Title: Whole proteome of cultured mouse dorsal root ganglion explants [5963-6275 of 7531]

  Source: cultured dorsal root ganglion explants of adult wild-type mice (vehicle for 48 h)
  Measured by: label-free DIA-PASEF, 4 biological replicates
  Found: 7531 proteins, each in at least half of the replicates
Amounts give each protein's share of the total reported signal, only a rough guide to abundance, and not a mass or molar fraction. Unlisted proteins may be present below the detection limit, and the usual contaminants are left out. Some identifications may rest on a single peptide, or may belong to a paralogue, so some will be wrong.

gene	protein_name	abundance (ppm)	seen_in
Stk16	Serine/threonine-protein kinase 16	13	4/4
Negr1	Neuronal growth regulator 1	13	4/4
Sod3	Extracellular superoxide dismutase [Cu-Zn]	13	4/4
Icmt	Protein-S-isoprenylcysteine O-methyltransferase	13	4/4
Ube2e2	Ubiquitin-conjugating enzyme E2 E2	13	4/4
Pigb	GPI alpha-1,2-mannosyltransferase 3	13	4/4
Phaf1	Phagosome assembly factor 1	13	4/4
Ddx27	Probable ATP-dependent RNA helicase DDX27	13	4/4
Slc45a1	Proton-associated sugar transporter A	13	4/4
Gnal	Guanine nucleotide-binding protein G(olf) subunit alpha	13	4/4
Dnajb5	DnaJ homolog subfamily B member 5	13	4/4
Fez2	Fasciculation and elongation protein zeta-2	13	4/4
Pard6b	Partitioning defective 6 homolog beta	13	4/4
Ntng2	Netrin-G2	13	4/4
Znf592	Zinc finger protein 592	13	4/4
Pcif1	mRNA (2'-O-methyladenosine-N(6)-)-methyltransferase	13	4/4
Imp4	U3 small nucleolar ribonucleoprotein protein IMP4	13	4/4
Slc35f1	Solute carrier family 35 member F1	13	3/4
Stac	SH3 and cysteine-rich domain-containing protein	13	4/4
Cdk16	Cyclin-dependent kinase 16	13	4/4
Actl6b	Actin-like protein 6B	13	4/4
Pcmtd1	Protein-L-isoaspartate O-methyltransferase domain-containing protein 1	13	4/4
Cyld	Ubiquitin carboxyl-terminal hydrolase CYLD	13	4/4
Nsmce1	Non-structural maintenance of chromosomes element 1 homolog	13	4/4
Ints7	Integrator complex subunit 7	13	4/4
Trappc10	Trafficking protein particle complex subunit 10	13	4/4
Plxnb3	Plexin-B3	13	4/4
Abhd3	Phospholipase ABHD3	13	4/4
Renbp	N-acylglucosamine 2-epimerase	13	4/4
Fer	Tyrosine-protein kinase Fer	13	4/4
Selenow	Selenoprotein W	13	4/4
Kiaa1671	Uncharacterized protein KIAA1671	13	4/4
Ogfod1	Prolyl 3-hydroxylase OGFOD1	13	4/4
Isg20l2	Interferon-stimulated 20 kDa exonuclease-like 2	13	4/4
Gigyf1	GRB10-interacting GYF protein 1	13	4/4
Isy1	Pre-mRNA-splicing factor ISY1 homolog	13	4/4
Ttyh3	Protein tweety homolog 3	13	4/4
Spats2l	SPATS2-like protein	13	4/4
Bmpr1a	Bone morphogenetic protein receptor type-1A	13	4/4
Tm7sf3	Transmembrane 7 superfamily member 3	13	4/4
Rcbtb1	RCC1 and BTB domain-containing protein 1	13	4/4
Unc119	Protein unc-119 homolog A	13	4/4
Icam1	Intercellular adhesion molecule 1	13	4/4
Apba3	Amyloid-beta A4 precursor protein-binding family A member 3	13	4/4
Kazn	Kazrin	13	4/4
Nkiras2	NF-kappa-B inhibitor-interacting Ras-like protein 2	13	4/4
Utp20	Small subunit processome component 20 homolog	13	4/4
Meak7	MTOR-associated protein MEAK7	13	4/4
Hexim1	Protein HEXIM1	13	4/4
Ankrd13d	Ankyrin repeat domain-containing protein 13D	13	4/4
Plekhf1	Pleckstrin homology domain-containing family F member 1	13	4/4
Dcx	Neuronal migration protein doublecortin	13	3/4
Pkd2	Polycystin-2	13	4/4
Wapl	Wings apart-like protein homolog	13	4/4
Smpdl3b	Acid sphingomyelinase-like phosphodiesterase 3b	13	4/4
Fars2	Phenylalanine--tRNA ligase, mitochondrial	13	4/4
Znf622	Cytoplasmic 60S subunit biogenesis factor ZNF622	13	4/4
Ift122	Intraflagellar transport protein 122 homolog	13	4/4
Aftph	Aftiphilin	13	4/4
Lipe	Hormone-sensitive lipase	13	4/4
Pold2	DNA polymerase delta subunit 2	13	4/4
Parp6	Protein mono-ADP-ribosyltransferase PARP6	13	2/4
Emilin2	EMILIN-2	13	2/4
Hat1	Histone acetyltransferase type B catalytic subunit	13	4/4
Smoc2	SPARC-related modular calcium-binding protein 2	13	3/4
Mmp25	Matrix metalloproteinase-25	13	4/4
Adgrl2	Adhesion G protein-coupled receptor L2	13	4/4
Akt2	RAC-beta serine/threonine-protein kinase	13	4/4
Vnn1	Pantetheinase	13	4/4
Eny2	Transcription and mRNA export factor ENY2	13	4/4
Cwc27	Spliceosome-associated protein CWC27 homolog	13	4/4
Tatdn1	Deoxyribonuclease TATDN1	13	4/4
Ubp1	Upstream-binding protein 1	13	4/4
Mocs2		13	4/4
Ptpn2	Tyrosine-protein phosphatase non-receptor type 2	13	4/4
Ugt1a7	UDP-glucuronosyltransferase 1A7	13	3/4
Dlgap1	Disks large-associated protein 1	13	4/4
Tpgs1	Tubulin polyglutamylase complex subunit 1	13	4/4
Rce1	CAAX prenyl protease 2	13	4/4
Mpp7	MAGUK p55 subfamily member 7	13	4/4
Scn4b	Sodium channel regulatory subunit beta-4	13	4/4
Cerk	Ceramide kinase	13	4/4
Cthrc1	Collagen triple helix repeat-containing protein 1	13	4/4
Irf2bp2	Interferon regulatory factor 2-binding protein 2	13	4/4
Bcl10	B-cell lymphoma/leukemia 10	13	4/4
Bcor	BCL-6 corepressor	13	3/4
Arhgap32	Rho GTPase-activating protein 32	13	4/4
Slc35b3	Adenosine 3'-phospho 5'-phosphosulfate transporter 2	13	4/4
Psmg3	Proteasome assembly chaperone 3	13	4/4
Arl15	ADP-ribosylation factor-like protein 15	13	4/4
Myo7a	Unconventional myosin-VIIa	13	4/4
Arpp19	cAMP-regulated phosphoprotein 19	13	4/4
Ncf1	Neutrophil cytosol factor 1	13	2/4
Kdm4b	Lysine-specific demethylase 4B	13	4/4
Chadl	Chondroadherin-like protein	13	4/4
Ddx54	ATP-dependent RNA helicase DDX54	13	4/4
Sfxn4	Sideroflexin-4	13	4/4
Nap1l5	Nucleosome assembly protein 1-like 5	12	4/4
Nanp	N-acylneuraminate-9-phosphatase	12	4/4
Mocs1	Molybdenum cofactor biosynthesis protein 1	12	4/4
Pcdh8	Protocadherin-8	12	4/4
Bloc1s1	Biogenesis of lysosome-related organelles complex 1 subunit 1	12	4/4
Mcm7	DNA replication licensing factor MCM7	12	4/4
Ropn1l	Ropporin-1-like protein	12	2/4
Phka1	Phosphorylase b kinase regulatory subunit alpha, skeletal muscle isoform	12	4/4
Hebp1	Heme-binding protein 1	12	4/4
Inmt	Indolethylamine N-methyltransferase	12	4/4
Adgrg2	Adhesion G-protein coupled receptor G2	12	4/4
Stx11	Syntaxin-11	12	4/4
Tmem209	Transmembrane protein 209	12	4/4
Chchd1	Small ribosomal subunit protein mS37	12	4/4
Clec1a	C-type lectin domain family 1 member A	12	4/4
Qprt	Nicotinate-nucleotide pyrophosphorylase [carboxylating]	12	4/4
Cradd	Death domain-containing protein CRADD	12	4/4
Alg14	UDP-N-acetylglucosamine transferase subunit ALG14	12	4/4
Ddx31	ATP-dependent DNA helicase DDX31	12	4/4
Prpf38a	Pre-mRNA-splicing factor 38A	12	4/4
Gpatch11	G patch domain-containing protein 11	12	4/4
F8a1	40-kDa huntingtin-associated protein	12	4/4
Ppil4	Peptidyl-prolyl cis-trans isomerase-like 4	12	4/4
Ssbp3	Single-stranded DNA-binding protein 3	12	3/4
Dner	Delta and Notch-like epidermal growth factor-related receptor	12	4/4
Nrf1	Nuclear respiratory factor 1	12	4/4
Bet1l	BET1-like protein	12	4/4
Smg6	Telomerase-binding protein EST1A	12	4/4
Pgpep1	Pyroglutamyl-peptidase 1	12	3/4
Ptgs1	Prostaglandin G/H synthase 1	12	4/4
Rps6kb2	Ribosomal protein S6 kinase beta-2	12	4/4
Fam117b	Protein FAM117B	12	4/4
Rabepk	Rab9 effector protein with kelch motifs	12	3/4
Folh1	Glutamate carboxypeptidase 2	12	4/4
Ppp1r1b	Protein phosphatase 1 regulatory subunit 1B	12	4/4
Sh3bp5l	SH3 domain-binding protein 5-like	12	4/4
Bbs2	BBSome complex member BBS2	12	3/4
Pank2	Pantothenate kinase 2, mitochondrial	12	4/4
Rbbp6	E3 ubiquitin-protein ligase RBBP6	12	4/4
Otulin	Ubiquitin thioesterase otulin	12	4/4
Rngtt	mRNA-capping enzyme	12	4/4
Cxadr	Coxsackievirus and adenovirus receptor homolog	12	4/4
Afap1	Actin filament-associated protein 1	12	4/4
Crybg3	Beta/gamma crystallin domain-containing protein 3	12	4/4
Slc4a2	Anion exchange protein 2	12	4/4
Nrn1	Neuritin	12	4/4
Tmem129	E3 ubiquitin-protein ligase TM129	12	4/4
Taok2	Serine/threonine-protein kinase TAO2	12	4/4
Tspan4	Tetraspanin-4	12	4/4
Eng	Endoglin	12	4/4
Fosl1	Fos-related antigen 1	12	4/4
Map3k12	Mitogen-activated protein kinase kinase kinase 12	12	3/4
Kcnj13	Inward rectifier potassium channel 13	12	4/4
Srp19	Signal recognition particle 19 kDa protein	12	4/4
Alg12	Dol-P-Man:Man(7)GlcNAc(2)-PP-Dol alpha-1,6-mannosyltransferase	12	4/4
Epb41l4b	Band 4.1-like protein 4B	12	4/4
Wdr20	WD repeat-containing protein 20	12	4/4
Fbxl8	F-box/LRR-repeat protein 8	12	4/4
Ebf2	Transcription factor COE2	12	4/4
Capn7	Calpain-7	12	4/4
Ecd	Protein ecdysoneless homolog	12	3/4
Spry4	Protein sprouty homolog 4	12	4/4
Ints11	Integrator complex subunit 11	12	4/4
Dcun1d3	DCN1-like protein 3	12	4/4
Znf598	E3 ubiquitin-protein ligase ZNF598	12	4/4
Grm7	Metabotropic glutamate receptor 7	12	4/4
Abcg1	ATP-binding cassette sub-family G member 1	12	4/4
Abca8a	ABC-type organic anion transporter ABCA8A	12	4/4
Gtf2a1	Transcription initiation factor IIA subunit 1	12	4/4
C1qtnf5	Complement C1q tumor necrosis factor-related protein 5	12	4/4
Cdk6	Cyclin-dependent kinase 6	12	4/4
Efcab14	EF-hand calcium-binding domain-containing protein 14	12	4/4
Riox2	Ribosomal oxygenase 2	12	4/4
Sh3bp2	SH3 domain-binding protein 2	12	3/4
Pcdha7	Protocadherin alpha-7	12	4/4
Rnf149	E3 ubiquitin-protein ligase RNF149	12	4/4
Irak1	Interleukin-1 receptor-associated kinase 1	12	4/4
Lrp11	Low-density lipoprotein receptor-related protein 11	12	4/4
Zfyve21	Zinc finger FYVE domain-containing protein 21	12	4/4
Gab2	GRB2-associated-binding protein 2	12	4/4
Chpf	Chondroitin sulfate synthase 2	12	4/4
Cib1	Calcium and integrin-binding protein 1	12	4/4
Rhbdd2	Rhomboid domain-containing protein 2	12	4/4
Rgp1	RAB6A-GEF complex partner protein 2	12	4/4
Tfe3	Transcription factor E3	12	4/4
Phf8	Histone lysine demethylase PHF8	12	2/4
Otub2	Ubiquitin thioesterase OTUB2	12	4/4
Dda1	DET1- and DDB1-associated protein 1	12	4/4
Sugp2	SURP and G-patch domain-containing protein 2	12	4/4
Kit	Mast/stem cell growth factor receptor Kit	12	4/4
Elovl7	Very long chain fatty acid elongase 7	12	4/4
Tor2a		12	3/4
Cdk4	Cyclin-dependent kinase 4	12	4/4
Psen1	Presenilin-1	12	4/4
Arhgap23	Rho GTPase-activating protein 23	12	4/4
Gdpd2	Glycerophosphoinositol inositolphosphodiesterase GDPD2	12	3/4
Fv4	Retrovirus-related Env polyprotein from Fv-4 locus	12	4/4
Dapk3	Death-associated protein kinase 3	12	4/4
Gfra2	GDNF family receptor alpha-2	12	4/4
Rbms2	RNA-binding motif, single-stranded-interacting protein 2	12	3/4
Mif4gd	MIF4G domain-containing protein	12	4/4
Smad3	Mothers against decapentaplegic homolog 3	12	4/4
Sap30l	Histone deacetylase complex subunit SAP30L	12	4/4
Htr3a	5-hydroxytryptamine receptor 3A	12	4/4
Cpeb1	Cytoplasmic polyadenylation element-binding protein 1	12	4/4
St6gal1	Beta-galactoside alpha-2,6-sialyltransferase 1	12	4/4
Paqr5	Membrane progestin receptor gamma	12	3/4
Ifi205a	Interferon-activable protein 205-A	12	4/4
Agtpbp1	Cytosolic carboxypeptidase 1	12	4/4
Ttc33	Tetratricopeptide repeat protein 33	12	4/4
Gstm4	Glutathione S-transferase Mu 4	12	3/4
Dtx3	Probable E3 ubiquitin-protein ligase DTX3	12	4/4
Arhgap21	Rho GTPase-activating protein 21	12	4/4
Mcoln1	Mucolipin-1	12	4/4
Rfc2	Replication factor C subunit 2	12	4/4
Erbb3	Receptor tyrosine-protein kinase erbB-3	12	4/4
Stxbp5l	Syntaxin-binding protein 5-like	12	4/4
Mbd3	Methyl-CpG-binding domain protein 3	12	4/4
Csnk1g3	Casein kinase I isoform gamma-3	12	4/4
Thoc3	THO complex subunit 3	12	4/4
Tspyl1	Testis-specific Y-encoded-like protein 1	12	4/4
Atp11c	Phospholipid-transporting ATPase 11C	12	4/4
Galnt13	Polypeptide N-acetylgalactosaminyltransferase 13	12	4/4
Gal	Galanin peptides	12	4/4
Nab2	NGFI-A-binding protein 2	12	3/4
Tspan6	Tetraspanin-6	12	4/4
Mgat4a	Alpha-1,3-mannosyl-glycoprotein 4-beta-N-acetylglucosaminyltransferase A	12	4/4
Ints6	Integrator complex subunit 6	12	4/4
Clip4	CAP-Gly domain-containing linker protein 4	12	4/4
Baiap2l1	BAR/IMD domain-containing adapter protein 2-like 1	12	4/4
Oasl1	2'-5'-oligoadenylate synthase-like protein 1	12	4/4
Lysmd2	LysM and putative peptidoglycan-binding domain-containing protein 2	12	4/4
Itga9	Integrin alpha-9	12	2/4
Stk11ip	Serine/threonine-protein kinase 11-interacting protein	12	4/4
Rnf7	RING-box protein 2	12	4/4
Msi1	RNA-binding protein Musashi homolog 1	12	4/4
Depdc5	GATOR1 complex protein DEPDC5	12	4/4
D6Wsu163e	DNA segment, Chr 6, Wayne State University 163, expressed	12	4/4
Anapc7	Anaphase-promoting complex subunit 7	12	4/4
Ube2s	Ubiquitin-conjugating enzyme E2 S	12	4/4
Aar2	Protein AAR2 homolog	12	4/4
Mrps14	Small ribosomal subunit protein uS14m	12	4/4
Mak16	Protein MAK16 homolog	12	4/4
Crybb3	Beta-crystallin B3	12	4/4
Wipf3	WAS/WASL-interacting protein family member 3	12	4/4
Rragd	Ras-related GTP-binding protein D	12	4/4
Tgs1	Trimethylguanosine synthase	12	4/4
Ttyh2	Protein tweety homolog 2	12	4/4
Gm4952	Glycine N-acyltransferase-like protein	12	2/4
Lrrc8b	Volume-regulated anion channel subunit LRRC8B	12	4/4
Mgat4b	Alpha-1,3-mannosyl-glycoprotein 4-beta-N-acetylglucosaminyltransferase B	12	4/4
Fzd7	Frizzled-7	12	4/4
Yrdc	Threonylcarbamoyl-AMP synthase	12	4/4
Klf13	Krueppel-like factor 13	12	4/4
Pdcd2l	Programmed cell death protein 2-like	12	3/4
Habp2	Factor VII-activating protease	12	4/4
Hspbap1	HSPB1-associated protein 1	12	4/4
B4galt5	Beta-1,4-galactosyltransferase 5	12	4/4
Lsm1	U6 snRNA-associated Sm-like protein LSm1	12	4/4
B3GNT2	N-acetyllactosaminide beta-1,3-N-acetylglucosaminyltransferase 2	12	4/4
Pacc1	Proton-activated chloride channel	12	4/4
Strbp	Spermatid perinuclear RNA-binding protein	12	4/4
Tma16	Translation machinery-associated protein 16	12	4/4
Ubr5	E3 ubiquitin-protein ligase UBR5	12	4/4
Dpy19l4	Probable C-mannosyltransferase DPY19L4	12	4/4
Arhgef10l	Rho guanine nucleotide exchange factor 10-like protein	12	4/4
Adar	Double-stranded RNA-specific adenosine deaminase	12	4/4
Prkx	cAMP-dependent protein kinase catalytic subunit PRKX	12	4/4
Adck5	Uncharacterized aarF domain-containing protein kinase 5	11	4/4
Mrgbp	MRG/MORF4L-binding protein	11	4/4
Alg3	Dol-P-Man:Man(5)GlcNAc(2)-PP-Dol alpha-1,3-mannosyltransferase	11	4/4
Fam135a	Protein FAM135A	11	3/4
Med17	Mediator of RNA polymerase II transcription subunit 17	11	4/4
Cfh	Complement factor H	11	4/4
Cdc42se2	CDC42 small effector protein 2	11	3/4
Pusl1	tRNA pseudouridine synthase-like 1	11	4/4
C1qb	Complement C1q subcomponent subunit B	11	4/4
Phf14	PHD finger protein 14	11	4/4
Ctsh	Pro-cathepsin H	11	4/4
Gnptg	N-acetylglucosamine-1-phosphotransferase subunit gamma	11	4/4
Tmem79	Transmembrane protein 79	11	4/4
Saal1	Protein SAAL1	11	4/4
Zdhhc21	Palmitoyltransferase ZDHHC21	11	4/4
Trim67	Tripartite motif-containing protein 67	11	4/4
Apba2	Amyloid-beta A4 precursor protein-binding family A member 2	11	4/4
Eef1akmt4-Ece2	EEF1AKMT4-ECE2 readthrough transcript protein	11	4/4
Tpgs2	Tubulin polyglutamylase complex subunit 2	11	4/4
Trrap	Transformation/transcription domain-associated protein	11	4/4
Eri1	3'-5' exoribonuclease 1	11	3/4
Snx19	Sorting nexin-19	11	4/4
Emg1	Ribosomal RNA small subunit methyltransferase NEP1	11	4/4
Mrpl35	Large ribosomal subunit protein bL35m	11	4/4
Itpr1	Inositol 1,4,5-trisphosphate-gated calcium channel ITPR1	11	4/4
Dock6	Dedicator of cytokinesis protein 6	11	4/4
Ercc2	General transcription and DNA repair factor IIH helicase subunit XPD	11	4/4
Spock3	Testican-3	11	3/4
Mrps18a	Large ribosomal subunit protein mL66	11	4/4
Pikfyve	1-phosphatidylinositol 3-phosphate 5-kinase	11	4/4
Ggt5	Glutathione hydrolase 5 proenzyme	11	4/4
Szt2	KICSTOR complex protein SZT2	11	4/4
Cox20	Cytochrome c oxidase assembly protein COX20, mitochondrial	11	4/4
Wbp4	WW domain-binding protein 4	11	4/4
Spty2d1	Protein SPT2 homolog	11	4/4
Thbs4	Thrombospondin-4	11	4/4
Tubgcp4	Gamma-tubulin complex component 4	11	4/4
Nhlrc3	NHL repeat-containing protein 3	11	4/4
Ptrh1	Probable peptidyl-tRNA hydrolase	11	4/4
Fosl2	Fos-related antigen 2	11	3/4
Klhdc4	Kelch domain-containing protein 4	11	4/4
Sh3d19	SH3 domain-containing protein 19	11	4/4
Heatr6	HEAT repeat-containing protein 6	11	4/4
Ppp1r1a	Protein phosphatase 1 regulatory subunit 1A	11	4/4
Jund	Transcription factor JunD	11	4/4
Senp3	Sentrin-specific protease 3	11	4/4
Def6	Differentially expressed in FDCP 6	11	3/4
Fbxo38	F-box only protein 38	11	4/4